**Rattus norvegicus Dnajc10, DnaJ homolog subfamily C member 10**

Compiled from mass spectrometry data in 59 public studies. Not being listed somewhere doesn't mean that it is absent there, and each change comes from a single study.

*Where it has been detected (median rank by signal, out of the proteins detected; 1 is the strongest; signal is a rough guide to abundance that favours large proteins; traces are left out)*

R28 cells [#500 of 4200 (1 study)]
prostate [#550 of 3900 (1 study)]
cardiomyocytes [#1200 of 5500 (1 study)]
INS-1E cells [#2100 of 10000 (1 study)]
cardiomyocyte-neuron co-culture [#1000 of 2500 (1 study)]
INS-1 832/13 cells [#1200 of 3200 (1 study)]
astrocytes [#1300 of 3700 (1 study)]
RCS cells [#1200 of 3400 (1 study)]
heart primordium [#1800 of 7200 (1 study)]
primitive heart tube [#1800 of 7100 (1 study)]
lateral septum [#1400 of 3800 (1 study)]
trigeminal ganglion [#1500 of 4800 (1 study)]
oligodendrocyte precursor cells [#1300 of 3400 (1 study)]
C6 cells [#830 of 1300 (1 study)]
neurointermediate lobe of pituitary [#2100 of 7400 (2 studies, 1400 to 2700)]
submandibular gland [#1800 of 4700 (1 study)]
spinal cord [#2100 of 5500 (4 studies, 220 to 3100)]
heart ventricle [#1400 of 2100 (1 study)]
kidney tubules [#2300 of 5900 (1 study)]
heart left ventricle [#1700 of 3300 (2 studies, 1400 to 2000)]
lung [#2400 of 6400 (2 studies, 1900 to 2900)]
glomerulus [#2400 of 6200 (1 study)]
frontal cortex [#2400 of 5800 (2 studies, 1500 to 3300)]
cultured neuronal cells [#2600 of 6300 (1 study)]
bone marrow mesenchymal stromal cells [#2800 of 7300 (1 study)]
cardiac fibroblasts [#1800 of 2800 (1 study)]
kidney [#2900 of 7300 (3 studies, 2000 to 3600)]
INS-1 cells [#2400 of 5000 (1 study)]
ovary [#1600 of 2300 (1 study)]
PC12 cells [#2100 of 3700 (2 studies, 2000 to 2100)]
testis [#1900 of 3000 (4 studies, 1300 to 3400)]
cortical neurons [#2400 of 4700 (1 study)]
left atrium [#2700 of 5600 (1 study)]
right atrium [#2800 of 5700 (1 study)]
spermatids [#2400 of 4200 (1 study)]
liver [#2400 of 4200 (4 studies, 1600 to 3600)]
NR8383 cells [#2900 of 6000 (1 study)]
hippocampus [#3500 of 8000 (3 studies, 2900 to 4700)]
medial prefrontal cortex [#2700 of 4500 (1 study)]
heart [#3300 of 6500 (2 studies, 2300 to 4400)]
atrial cardiomyocytes [#2700 of 4400 (1 study)]
right ventricle [#3000 of 5300 (1 study)]
spermatocytes [#2800 of 4300 (1 study)]
cerebellar white matter [#3000 of 4900 (1 study)]
Sertoli cells [#3000 of 4400 (1 study)]
cerebellum molecular layer [#3200 of 5100 (1 study)]
left ventricle [#3300 of 5400 (1 study)]
brain [#3500 of 5700 (2 studies, 2200 to 4900)]

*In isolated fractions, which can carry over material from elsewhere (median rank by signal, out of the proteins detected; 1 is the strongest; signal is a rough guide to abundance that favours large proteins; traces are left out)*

INS-1E cells, nucleus [#910 of 9300 (1 study)]
INS-1E cells, membranes [#1000 of 9300 (1 study)]
frontal cortex, synaptosomes [#1100 of 6700 (1 study)]
L6 myoblasts, membranes [#1100 of 6200 (1 study)]

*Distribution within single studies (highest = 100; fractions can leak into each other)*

fractions of INS-1E cells: nucleus 100, membranes 59, whole 24, cytoplasm 3

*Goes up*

bile acid diet (1% w/w, 10 days) vs control diet — colonic epithelial cells isolated from male Wistar Munich rats — 1.3x (n=5)
doxorubicin vs saline — hearts of young Sprague-Dawley rats, males and females pooled — 1.6x (n=6)
Tbx18 transduction vs GFP transduction — neonatal rat ventricular myocytes in culture — 1.3x (n=5)

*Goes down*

7-day myotubes vs undifferentiated myoblasts — membrane-enriched fraction of rat L6 myoblast cell line differentiated into myotubes — 1.4x (n=3)

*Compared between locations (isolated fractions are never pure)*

cardiac fibroblasts vs cardiomyocytes — Rattus norvegicus — 1.6x higher (n=3)
cytoplasm vs total lysate — Rattus norvegicus INS-1E cells — 15x lower (n=3)
membrane fraction vs total lysate — Rattus norvegicus INS-1E cells — 2x higher (n=3)
nucleus vs total lysate — Rattus norvegicus INS-1E cells — 4x higher (n=3)
left atrium vs left ventricle — heart tissue of rats — 1.9x higher (n=3)